Polypyrimidine tract-binding protein 2 (Ptbp2) in Rattus norvegicus [Q66H20]

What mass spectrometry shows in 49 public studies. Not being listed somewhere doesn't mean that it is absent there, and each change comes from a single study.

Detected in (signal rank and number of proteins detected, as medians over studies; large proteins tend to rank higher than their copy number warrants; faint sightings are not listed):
spermatocytes: #350 of 4300 (1 study)
spermatids: #360 of 4200 (1 study)
lung: #640 of 6400 (2 studies, 570 to 710)
testis: #600 of 3000 (4 studies, 480 to 720)
cortical neurons: #730 of 3300 (2 studies, 330 to 1100)
retina: #370 of 690 (1 study)
visual cortex: #670 of 1900 (1 study)
cerebellum molecular layer: #1100 of 5100 (1 study)
cardiomyocytes: #1000 of 3500 (2 studies, 720 to 1300)
primitive heart tube: #1600 of 7100 (1 study)
medial prefrontal cortex: #1300 of 4500 (1 study)
Sertoli cells: #1300 of 4400 (1 study)
spinal cord: #1600 of 5500 (4 studies, 1300 to 3300)
frontal cortex: #1700 of 5800 (2 studies, 950 to 2500)
medial amygdala: #1500 of 4500 (1 study)
lateral septum: #1500 of 3800 (1 study)
heart ventricle: #1200 of 2100 (1 study)
nucleus accumbens: #2000 of 5900 (2 studies, 1500 to 2500)
hippocampus: #1800 of 4800 (7 studies, 1200 to 3900)
cerebellar white matter: #1900 of 4900 (1 study)
brain: #1600 of 3200 (7 studies, 380 to 1900)
atrial cardiomyocytes: #1900 of 4400 (1 study)
heart primordium: #2400 of 7200 (1 study)
INS-1 cells: #2300 of 5000 (1 study)
neocortex: #1900 of 3300 (1 study)
INS-1 832/13 cells: #1900 of 3200 (1 study)
INS-1E cells: #3700 of 10000 (1 study)
oligodendrocyte precursor cells: #2200 of 3400 (1 study)
cerebral cortex: #2400 of 3900 (1 study)
kidney: #2800 of 5100 (4 studies, 410 to 5200)
right atrium: #3100 of 5700 (1 study)
left atrium: #3100 of 5600 (1 study)
right ventricle: #3300 of 5300 (1 study)
heart: #3800 of 6500 (2 studies, 3200 to 4400)
left ventricle: #3500 of 5400 (1 study)
cultured neuronal cells: #4000 of 6300 (1 study)
neurointermediate lobe of pituitary: #4600 of 7000 (1 study)

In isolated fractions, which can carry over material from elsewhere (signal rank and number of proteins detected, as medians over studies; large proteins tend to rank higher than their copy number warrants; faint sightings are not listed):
forebrain, nucleus: #35 of 850 (1 study)
spermatids, manchette: #270 of 1700 (1 study)
INS-1E cells, membranes: #2100 of 9300 (1 study)

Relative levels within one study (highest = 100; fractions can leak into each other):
testis 100, lung 90, kidney 77, liver 75, down to brain 14
testis 100, skeletal muscle 14, lung 5
fractions of INS-1E cells: membranes 100, nucleus 63, whole 46, cytoplasm 11

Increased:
membrane-enriched fraction of rat L6 myoblast cell line differentiated into myotubes; 7-day myotubes vs undifferentiated myoblasts: 1.7-fold (n=3)

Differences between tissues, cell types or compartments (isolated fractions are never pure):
Rattus norvegicus INS-1E cells; cytoplasm vs total lysate: 5.3-fold lower (n=3)
Rattus norvegicus INS-1E cells; membrane fraction vs total lysate: 1.8-fold higher (n=3)
heart tissue of rats; left atrium vs left ventricle: 1.6-fold higher (n=3)
Rattus norvegicus; liver vs brain: 4.8-fold higher (n=8, technical repeats)